Bos taurus F-box only protein 3 (FBXO3) [A6H7H7]

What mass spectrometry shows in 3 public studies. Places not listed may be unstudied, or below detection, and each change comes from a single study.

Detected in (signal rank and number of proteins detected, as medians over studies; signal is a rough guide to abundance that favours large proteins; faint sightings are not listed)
• submandibular gland: rank 1400 of 3100 (1 study)
• granulosa cells: rank 2400 of 4100 (1 study)
• myoblasts: rank 2900 of 4800 (1 study)